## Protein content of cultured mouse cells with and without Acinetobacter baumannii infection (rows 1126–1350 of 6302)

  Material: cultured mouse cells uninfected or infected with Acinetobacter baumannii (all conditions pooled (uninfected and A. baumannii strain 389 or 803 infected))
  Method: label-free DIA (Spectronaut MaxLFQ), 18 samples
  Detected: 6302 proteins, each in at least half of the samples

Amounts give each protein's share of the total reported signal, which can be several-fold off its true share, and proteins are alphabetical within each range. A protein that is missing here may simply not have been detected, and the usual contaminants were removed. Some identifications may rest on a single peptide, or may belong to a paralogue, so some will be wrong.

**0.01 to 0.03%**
  Abi1 [J3QNK8]
  Acin1 [Q9JIX8]
  Acod1 [P54987]
  Actr1a [P61164]
  Ada [P03958]
  Adsl [P54822]
  Ak3 [Q9WTP7]
  Aldh18a1 [Q9Z110]
  Ap1b1 [O35643]
  Apobec1 [P51908]
  Arhgap17 [Q3UIA2]
  Arhgef6 [Q8K4I3]
  Asah1 [Q9WV54]
  Atg7 [Q9D906]
  Bag6 [Q9Z1R2]
  Bin1 [O08539]
  Bin2 [D3Z6Q9]
  Bola1 [Q9D8S9]
  Cab39 [Q06138]
  Calcoco1 [Q8CGU1]
  Calu [O35887]
  Camk2g [Q923T9]
  Capns1 [O88456]
  Cdc5l [Q6A068]
  Cdk2 [P97377]
  Cdv3 [Q4VAA2]
  Chmp2a [Q9DB34]
  Clec10a [F8WHB7]
  Cops2 [P61202]
  Cops8 [Q8VBV7]
  Coro1b [Q9WUM3]
  Creg1 [O88668]
  Cth [Q8VCN5]
  Ctnnd1 [P30999]
  Ctps1 [P70698]
  Cul1 [Q9WTX6]
  Ddi2 [A2ADY9]
  Ddx18 [Q8K363]
  Ddx19a [Q61655]
  Dkc1 [Q9ESX5]
  Dmxl1 [Q6PNC0]
  Dnaja1 [P63037]
  Dnajc3 [Q91YW3]
  Dnm1l [Q8K1M6]
  Ecpas [Q6PDI5]
  Eif3i [Q9QZD9]
  Eif3m [Q99JX4]
  Eml2 [Q7TNG5]
  Esyt1 [Q3U7R1]
  Ethe1 [Q9DCM0]
  Far1 [Q922J9]
  Fkbp8 [O35465]
  Fxr1 [Q61584]
  G3bp2 [P97379]
  Gclm [O09172]
  Gfus [P23591]
  Gk [Q64516]
  Gla [P51569]
  Gls [D3Z7P3]
  Gmfb [Q9CQI3]
  Gns [Q8BFR4]
  Gpd2 [Q64521]
  Gpx1 [P11352]
  Grb2 [Q60631]
  Grk2 [Q99MK8]
  Gspt1 [Q8R050]
  Gtpbp4 [Q99ME9]
  Hadha [Q8BMS1]
  Hmga1 [P17095]
  Hmgcl [P38060]
  Hnrnpr [Q8VHM5]
  Hsd17b4 [P51660]
  Ifi207 [D3Z2E7]
  Irag2 [Q60664]
  Irf5 [P56477]
  Isoc1 [Q91V64]
  Jpt1 [P97825]
  Kpna3 [O35344]
  Kpna4 [O35343]
  Lamtor1 [Q9CQ22]
  Lman2 [Q9DBH5]
  Lrrc40 [Q9CRC8]
  Lrrfip1 [Q3UZ39]
  Luc7l2 [Q7TNC4]
  Map1s [Q8C052]
  Mapk14 [P47811]
  Me2 [Q99KE1]
  Mrps31 [Q61733]
  Mrps9 [Q9D7N3]
  Mtrex [Q9CZU3]
  Mvd [Q99JF5]
  Myef2 [Q8C854]
  Myo1f [Q8CG29]
  Naa50 [Q6PGB6]
  Nat10 [Q8K224]
  Ncapd2 [Q8K2Z4]
  Ncapg [E9PWG6]
  Ndufa12 [Q7TMF3]
  Ndufa2 [Q9CQ75]
  Ndufs2 [Q91WD5]
  Ndufs7 [Q9DC70]
  Necap1 [Q9CR95]
  Necap2 [Q9D1J1]
  Nfkb1 [P25799]
  Nfkb2 [Q9WTK5]
  Nifk [Q91VE6]
  Nomo1 [Q6GQT9]
  Oas3 [Q8VI93]
  Oxsr1 [Q6P9R2]
  Pdlim5 [Q8CI51]
  Pfdn4 [E9Q6U4]
  Pik3ap1 [Q9EQ32]
  Plcg2 [Q8CIH5]
  Plod1 [Q9R0E2]
  Ppm1g [Q61074]
  Ppp1r18 [Q8BQ30]
  Ppp4c [P97470]
  Ppp6c [Q9CQR6]
  Prkacb [P68181]
  Prpsap1 [B1AT82]
  Psap [J3QPG5]
  Psme2 [P97372]
  Psmf1 [Q8BHL8]
  Ptbp3 [G3UXA6]
  Ptgr1 [Q91YR9]
  Ptpn1 [P35821]
  Ptpn18 [Q3V441]
  Ptrh2 [Q8R2Y8]
  Rab18 [P35293]
  Rab22a [P35285]
  Rab2a [P53994]
  Rangap1 [P46061]
  Rap1b [Q99JI6]
  Rap2b [P61226]
  Rassf2 [Q8BMS9]
  Rfc4 [Q99J62]
  Ripk3 [Q9QZL0]
  Rpa1 [Q8VEE4]
  Rrs1 [Q9CYH6]
  Scamp3 [O35609]
  Scly [Q9JLI6]
  Sec11a [Q9R0P6]
  Septin9 [Q80UG5]
  Sf3a3 [Q9D554]
  Sf3b6 [P59708]
  Sfxn3 [Q91V61]
  Slc25a13 [Q9QXX4]
  Smarca5 [Q91ZW3]
  Smc1a [Q9CU62]
  Snrpd1 [P62315]
  Snx6 [Q6P8X1]
  Srp68 [Q8BMA6]
  Srpra [Q9DBG7]
  Stat1 [A0A087WSP5]
  Stk10 [O55098]
  Stoml2 [Q99JB2]
  Stx12 [Q9ER00]
  Tbc1d15 [Q9CXF4]
  Thumpd1 [Q99J36]
  Tial1 [Q921W2]
  Timm44 [O35857]
  Tmed2 [Q9R0Q3]
  Tmed5 [Q9CXE7]
  Tmed9 [Q99KF1]
  Tnfaip8l2 [Q9D8Y7]
  Tnpo3 [Q6P2B1]
  Tomm40 [Q9QYA2]
  Tomm70 [Q9CZW5]
  Tor1aip1 [Q921T2]
  Tpp1 [O89023]
  Tpr [Q7M739]
  Trmt112 [Q9DCG9]
  Trmt2a [Q8BNV1]
  Trmt6 [Q8CE96]
  Tsnax [Q9QZE7]
  Ubqln1 [Q8R317]
  Ugp2 [Q91ZJ5]
  Uqcrq [Q9CQ69]
  Vma21 [Q78T54]
  Vps25 [Q9CQ80]
  Vps29 [Q9QZ88]
  Was [P70315]
  Xrn2 [Q9DBR1]
  Ybx3 [Q9JKB3]
  Ykt6 [Q9CQW1]

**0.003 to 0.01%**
  Acsl1 [P41216]
  Adpgk [Q8VDL4]
  Apeh [Q8R146]
  Chchd3 [Q9CRB9]
  Cops3 [O88543]
  Ctbp2 [P56546]
  Ddx27 [Q921N6]
  Ddx47 [Q9CWX9]
  Edc4 [G5E896]
  Eloc [P83940]
  Gaa [P70699]
  Gga1 [A0A2R8VI72]
  Grwd1 [Q810D6]
  Hcfc1 [Q61191]
  Hip1 [Q8VD75]
  Ifi35 [Q9D8C4]
  Lilrb4a [Q64281]
  Mat2b [Q99LB6]
  Mki67 [E9PVX6]
  Msmo1 [Q9CRA4]
  Mtx1 [A0A6I8MWZ8]
  Naa25 [Q8BWZ3]
  Naga [Q9QWR8]
  Numa1 [E9Q7G0]
  Rap2a [Q80ZJ1]
  Rfc2 [Q9WUK4]
  Rtcb [Q99LF4]
  Skap2 [Q3UND0]
  Smarcc1 [P97496]
  Smu1 [Q3UKJ7]
  Snx12 [Q3V2H3]
  Srp72 [F8VQC1]
  Tcerg1 [Q8CGF7]
  Tollip [Q9QZ06]
  Tsr1 [Q5SWD9]
  Tubb1 [A2AQ07]
  Uchl3 [Q9JKB1]
  Uqcr10 [Q8R1I1]
  Vapb [Q9QY76]
  Xpo5 [Q924C1]